**Xenopus tropicalis krt53 LOC100158585 protein**

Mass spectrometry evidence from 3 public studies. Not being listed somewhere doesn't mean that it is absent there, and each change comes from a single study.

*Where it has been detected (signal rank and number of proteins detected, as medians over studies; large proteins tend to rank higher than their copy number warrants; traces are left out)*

stratum corneum [no. 1 of 290 (1 study)]
toe tip [no. 19 of 2300 (1 study)]
back skin [no. 38 of 2100 (1 study)]
toe tip with claw [no. 56 of 2100 (1 study)]

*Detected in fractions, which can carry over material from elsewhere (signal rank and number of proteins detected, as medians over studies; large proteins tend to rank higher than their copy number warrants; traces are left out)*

skin, stratum corneum [no. 3 of 1200 (1 study)]